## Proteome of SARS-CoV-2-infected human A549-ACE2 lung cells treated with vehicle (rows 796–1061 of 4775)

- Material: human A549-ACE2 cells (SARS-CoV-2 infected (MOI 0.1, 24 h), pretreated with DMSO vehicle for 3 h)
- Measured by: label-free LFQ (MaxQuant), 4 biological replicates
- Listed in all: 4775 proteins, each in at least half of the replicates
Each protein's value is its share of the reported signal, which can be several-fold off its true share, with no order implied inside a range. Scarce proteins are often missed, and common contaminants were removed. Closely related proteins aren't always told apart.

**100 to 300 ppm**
- ABCC1 Multidrug resistance-associated protein 1
- ABCF1 ATP-binding cassette sub-family F member 1
- ABCF2 ATP-binding cassette sub-family F member 2
- ACAT2 Acetyl-CoA acetyltransferase, cytosolic
- ACP1 Low molecular weight phosphotyrosine protein phosphatase
- ACTR2 Actin-related protein 2
- ADK Adenosine kinase
- AFDN Afadin
- AFG3L2 Mitochondrial inner membrane m-AAA protease component AFG3L2
- AGFG1 Arf-GAP domain and FG repeat-containing protein 1
- AGPS Alkyldihydroxyacetonephosphate synthase, peroxisomal
- AK2 Adenylate kinase 2, mitochondrial
- ALDH1B1 Aldehyde dehydrogenase X, mitochondrial
- ALDH3A2 Aldehyde dehydrogenase family 3 member A2
- ANP32B Acidic leucine-rich nuclear phosphoprotein 32 family member B
- API5 Apoptosis inhibitor 5
- ARHGAP1 Rho GTPase-activating protein 1
- ARPC1B Actin-related protein 2/3 complex subunit 1B
- ARPC2 Actin-related protein 2/3 complex subunit 2
- ARPC3 Actin-related protein 2/3 complex subunit 3
- ARPC5 Actin-related protein 2/3 complex subunit 5
- ATP5F1D ATP synthase F(1) complex subunit delta, mitochondrial
- ATP5MG ATP synthase F(0) complex subunit g, mitochondrial
- ATP5PB ATP synthase peripheral stalk subunit b, mitochondrial
- ATP5PO ATP synthase peripheral stalk subunit OSCP, mitochondrial
- ATP6V1B2 V-type proton ATPase subunit B, brain isoform
- ATP6V1C1 V-type proton ATPase subunit C 1
- BAG2 BAG family molecular chaperone regulator 2
- BAZ1A Bromodomain adjacent to zinc finger domain protein 1A
- BAZ1B Tyrosine-protein kinase BAZ1B
- BCLAF1 Bcl-2-associated transcription factor 1
- BOLA2 BolA-like protein 2
- CALD1 Caldesmon
- CAPN1 Calpain-1 catalytic subunit
- CBX5 Chromobox protein homolog 5
- CD99 CD99 antigen
- CDC37 Hsp90 co-chaperone Cdc37
- CDV3 Protein CDV3 homolog
- CEACAM6 Cell adhesion molecule CEACAM6
- CHCHD3 MICOS complex subunit MIC19
- CHD4 Chromodomain-helicase-DNA-binding protein 4
- CHMP4B Charged multivesicular body protein 4b
- CHORDC1 Cysteine and histidine-rich domain-containing protein 1
- CIAPIN1 Anamorsin
- CLIC4 Chloride intracellular channel protein 4
- CLINT1 Clathrin interactor 1
- CLPTM1 Putative lipid scramblase CLPTM1
- CLUH Clustered mitochondria protein homolog
- CNN2 Calponin-2
- COPB2 Coatomer subunit beta'
- COPE Coatomer subunit epsilon
- CORO1B Coronin-1B
- COX5B Cytochrome c oxidase subunit 5B, mitochondrial
- CPSF2 Cleavage and polyadenylation specificity factor subunit 2
- CTDP1 RNA polymerase II subunit A C-terminal domain phosphatase
- CUL4B Cullin-4B
- DCTN2 Dynactin subunit 2
- DCTPP1 dCTP pyrophosphatase 1
- DDOST Dolichyl-diphosphooligosaccharide--protein glycosyltransferase 48 kDa subunit
- DDX42 ATP-dependent RNA helicase DDX42
- DDX6 Probable ATP-dependent RNA helicase DDX6
- DECR1 2,4-dienoyl-CoA reductase [(3E)-enoyl-CoA-producing], mitochondrial
- DEK Protein DEK
- DHCR7 7-dehydrocholesterol reductase
- DLAT Dihydrolipoyllysine-residue acetyltransferase component of pyruvate dehydrogenase complex, mitochondrial
- DNAJC7 DnaJ homolog subfamily C member 7
- DTYMK Thymidylate kinase
- DYNC1I2 Cytoplasmic dynein 1 intermediate chain 2
- DYNC1LI1 Cytoplasmic dynein 1 light intermediate chain 1
- ECPAS Proteasome adapter and scaffold protein ECM29
- EDF1 Endothelial differentiation-related factor 1
- EEF1A2 Elongation factor 1-alpha 2
- EIF2A Eukaryotic translation initiation factor 2A
- EIF2AK2 Interferon-induced, double-stranded RNA-activated protein kinase
- EIF3I Eukaryotic translation initiation factor 3 subunit I
- EIF3J Eukaryotic translation initiation factor 3 subunit J
- EIF4A3 Eukaryotic initiation factor 4A-III
- EIF4E Eukaryotic translation initiation factor 4E
- ELOB Elongin-B
- ELOC Elongin-C
- EMD Emerin
- EML4 Echinoderm microtubule-associated protein-like 4
- ENO2 Gamma-enolase
- ERLIN2 Erlin-2
- ERO1A ERO1-like protein alpha
- ESYT1 Extended synaptotagmin-1
- FAM120A Constitutive coactivator of PPAR-gamma-like protein 1
- FKBP3 Peptidyl-prolyl cis-trans isomerase FKBP3
- FMC1/LUC7L2 Protein FMC1 homolog
- FTSJ3 pre-rRNA 2'-O-ribose RNA methyltransferase FTSJ3
- G3BP2 Ras GTPase-activating protein-binding protein 2
- GALNT2 Polypeptide N-acetylgalactosaminyltransferase 2
- GFM1 Elongation factor G, mitochondrial
- GLG1 Golgi apparatus protein 1
- GLO1 Lactoylglutathione lyase
- GLOD4 Glyoxalase domain-containing protein 4
- GLS Glutaminase kidney isoform, mitochondrial
- GNAI1 Guanine nucleotide-binding protein G(i) subunit alpha-1
- GOLGB1 Golgin subfamily B member 1
- GPRC5A Retinoic acid-induced protein 3
- GRHPR Glyoxylate reductase/hydroxypyruvate reductase
- H1-0 Histone H1.0
- H1-10 Histone H1.10
- HCFC1 Host cell factor 1
- HEATR1 HEAT repeat-containing protein 1
- HM13 Signal peptide peptidase
- HMGN1 Non-histone chromosomal protein HMG-14
- HP1BP3 Heterochromatin protein 1-binding protein 3
- HPGD 15-hydroxyprostaglandin dehydrogenase [NAD(+)]
- HSDL2 Hydroxysteroid dehydrogenase-like protein 2
- HTATIP2 Protein HTATIP2
- IDE Insulin-degrading enzyme
- IGF2R Cation-independent mannose-6-phosphate receptor
- IMUP Immortalization up-regulated protein
- IPO4 Importin-4
- ITGA3 Integrin alpha-3
- ITGAV Integrin alpha-V
- ITPA Inosine triphosphate pyrophosphatase
- LACTB2 Endoribonuclease LACTB2
- LAMB1 Laminin subunit beta-1
- LAMC1 Laminin subunit gamma-1
- LAMP1 Lysosome-associated membrane glycoprotein 1
- LAMP2 Lysosome-associated membrane glycoprotein 2
- LMAN2 Vesicular integral-membrane protein VIP36
- MAGED2 Melanoma-associated antigen D2
- MAGOHB/MAGOH Protein mago nashi homolog 2
- MAP2K2 Dual specificity mitogen-activated protein kinase kinase 2
- MAVS Mitochondrial antiviral-signaling protein
- MCM5 DNA replication licensing factor MCM5
- MESD LRP chaperone MESD
- MGST1 Microsomal glutathione S-transferase 1
- MRPL11 Large ribosomal subunit protein uL11m
- MRPL12 Large ribosomal subunit protein bL12m
- MSH2 DNA mismatch repair protein Msh2
- MTUS1 Microtubule-associated tumor suppressor 1
- MUC5B Mucin-5B
- MYBBP1A Myb-binding protein 1A
- MYO1B Unconventional myosin-Ib
- NAPA Alpha-soluble NSF attachment protein
- NCAPH Condensin complex subunit 2
- NDUFA4 Cytochrome c oxidase subunit NDUFA4
- NMT1 Glycylpeptide N-tetradecanoyltransferase 1
- NOMO2/NOMO3 BOS complex subunit NOMO2
- NOP56 Nucleolar protein 56
- NOP58 Nucleolar protein 58
- NSF Vesicle-fusing ATPase
- NUDT21 Cleavage and polyadenylation specificity factor subunit 5
- NUDT5 ADP-sugar pyrophosphatase
- NUP214 Nuclear pore complex protein Nup214
- NUP98 Nuclear pore complex protein Nup98-Nup96
- NUTF2 Nuclear transport factor 2
- OAT Ornithine aminotransferase, mitochondrial
- PABPC4 Polyadenylate-binding protein 4
- PABPN1 Polyadenylate-binding protein 2
- PAFAH1B3 Platelet-activating factor acetylhydrolase IB subunit alpha1
- PAK2 Serine/threonine-protein kinase PAK 2
- PBK Lymphokine-activated killer T-cell-originated protein kinase
- PC Pyruvate carboxylase, mitochondrial
- PCMT1 Protein-L-isoaspartate(D-aspartate) O-methyltransferase
- PCNP PEST proteolytic signal-containing nuclear protein
- PDAP1 28 kDa heat- and acid-stable phosphoprotein
- PDCD11 Protein RRP5 homolog
- PFDN1 Prefoldin subunit 1
- PFDN2 Prefoldin subunit 2
- PFDN6 Prefoldin subunit 6
- PFKM ATP-dependent 6-phosphofructokinase, muscle type
- PGLS 6-phosphogluconolactonase
- PGRMC2 Membrane-associated progesterone receptor component 2
- PHGDH D-3-phosphoglycerate dehydrogenase
- PIR Pirin
- PITRM1 Presequence protease, mitochondrial
- PLS1 Plastin-1
- PNN Pinin
- PNP Purine nucleoside phosphorylase
- PNPT1 Polyribonucleotide nucleotidyltransferase 1, mitochondrial
- POLR2A DNA-directed RNA polymerase II subunit RPB1
- PPA2 Inorganic pyrophosphatase 2, mitochondrial
- PPID Peptidyl-prolyl cis-trans isomerase D
- PPP1R9A Neurabin-1
- PPP2R2A Serine/threonine-protein phosphatase 2A 55 kDa regulatory subunit B alpha isoform
- PRPF6 Pre-mRNA-processing factor 6
- PSIP1 PC4 and SFRS1-interacting protein
- PSMB2 Proteasome subunit beta type-2
- PSMB3 Proteasome subunit beta type-3
- PSMB7 Proteasome subunit beta type-7
- PSMD12 26S proteasome non-ATPase regulatory subunit 12
- PSMD6 26S proteasome non-ATPase regulatory subunit 6
- PSMD7 26S proteasome non-ATPase regulatory subunit 7
- PSMD8 26S proteasome non-ATPase regulatory subunit 8
- PSME3 Proteasome activator complex subunit 3
- PTPA Serine/threonine-protein phosphatase 2A activator
- RAB14 Ras-related protein Rab-14
- RAB2A Ras-related protein Rab-2A
- RAB4A Ras-related protein Rab-4A
- RAB6A Ras-related protein Rab-6A
- RABGGTA Geranylgeranyl transferase type-2 subunit alpha
- RAC1/RAC3 Ras-related C3 botulinum toxin substrate 1
- RAD50 DNA repair protein RAD50
- RBM39 RNA-binding protein 39
- RBM4 RNA-binding protein 4
- RNF213 E3 ubiquitin-protein ligase RNF213
- ROCK2 Rho-associated protein kinase 2
- RPL27 Large ribosomal subunit protein eL27
- RPL29 Large ribosomal subunit protein eL29
- RPL36AL Ribosomal protein eL42-like
- RPL38 Large ribosomal subunit protein eL38
- RPS24 Small ribosomal subunit protein eS24
- RPS6KA3 Ribosomal protein S6 kinase alpha-3
- RRM1 Ribonucleoside-diphosphate reductase large subunit
- S100A16 Protein S100-A16
- SAR1A Small COPII coat GTPase SAR1A
- SARNP SAP domain-containing ribonucleoprotein
- SCD Stearoyl-CoA desaturase
- SCP2 Sterol carrier protein 2
- SCRN1 Secernin-1
- SDCBP Syntenin-1
- SEC13 Protein SEC13 homolog
- SEC61B Protein transport protein Sec61 subunit beta
- SEPTIN11 Septin-11
- SERPINB6 Serpin B6
- SF3A3 Splicing factor 3A subunit 3
- SLC25A13 Electrogenic aspartate/glutamate antiporter SLC25A13, mitochondrial
- SLC25A24 Mitochondrial adenyl nucleotide antiporter SLC25A24
- SLC2A1 Solute carrier family 2, facilitated glucose transporter member 1
- SLIRP SRA stem-loop-interacting RNA-binding protein, mitochondrial
- SMARCA5 SWI/SNF-related matrix-associated actin-dependent regulator of chromatin subfamily A member 5
- SMC3 Structural maintenance of chromosomes protein 3
- SMS Spermine synthase
- SNRPA U1 small nuclear ribonucleoprotein A
- SNRPB/SNRPN Small nuclear ribonucleoprotein-associated proteins B and B'
- SNRPC U1 small nuclear ribonucleoprotein C
- SRC Proto-oncogene tyrosine-protein kinase Src
- SRI Sorcin
- SRP54 Signal recognition particle subunit SRP54
- STAU1 Double-stranded RNA-binding protein Staufen homolog 1
- STOM Stomatin
- SUCLA2 Succinate--CoA ligase [ADP-forming] subunit beta, mitochondrial
- SUGT1 Protein SGT1 homolog
- TARDBP TAR DNA-binding protein 43
- TFG Protein TFG
- TIMM50 Mitochondrial import inner membrane translocase subunit TIM50
- TMOD3 Tropomodulin-3
- TMX1 Thioredoxin-related transmembrane protein 1
- TOP2A DNA topoisomerase 2-alpha
- TOR1AIP1 Torsin-1A-interacting protein 1
- TP53I3 Quinone oxidoreductase PIG3
- TPM2 Tropomyosin beta chain
- TRIM25 E3 ubiquitin/ISG15 ligase TRIM25
- TUBA4A Tubulin alpha-4A chain
- TWF1 Twinfilin-1
- UBAP2L Ubiquitin-associated protein 2-like
- UBE2D2/UBE2D3 Ubiquitin-conjugating enzyme E2 D2
- UBE2M NEDD8-conjugating enzyme Ubc12
- UBQLN1 Ubiquilin-1
- UGGT1 UDP-glucose:glycoprotein glucosyltransferase 1
- UNC45A Protein unc-45 homolog A
- UPF1 Regulator of nonsense transcripts 1
- USO1 General vesicular transport factor p115
- USP7 Ubiquitin carboxyl-terminal hydrolase 7
- USP9X Ubiquitin carboxyl-terminal hydrolase 9X
- VAPB Vesicle-associated membrane protein-associated protein B/C
- VASP Vasodilator-stimulated phosphoprotein
- WARS1 Tryptophan--tRNA ligase, cytoplasmic
- ZFR Zinc finger RNA-binding protein
- ZNF207 BUB3-interacting and GLEBS motif-containing protein ZNF207
- ZYX Zyxin